Os03g0141000 Os03g0141000 protein, Oryza sativa

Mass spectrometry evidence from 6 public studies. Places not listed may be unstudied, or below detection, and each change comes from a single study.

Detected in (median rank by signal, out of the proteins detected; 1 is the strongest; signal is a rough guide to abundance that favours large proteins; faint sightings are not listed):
seed — #560 of 6000 (1 study)
seedling — #490 of 4200 (1 study)
shoot (Oryza sativa with Rhizoctonia solani) — #600 of 4300 (1 study)
leaf — #820 of 7500 (3 studies, 540 to 1200)
shoot — #640 of 4300 (1 study)

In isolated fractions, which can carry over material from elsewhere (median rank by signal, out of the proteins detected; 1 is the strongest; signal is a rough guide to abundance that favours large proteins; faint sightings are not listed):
shoot, extracellular vesicles — #170 of 3900 (1 study)
shoot, extracellular vesicles (Oryza sativa with Rhizoctonia solani) — #280 of 3300 (1 study)
mature grain, starch granules — #310 of 1200 (1 study)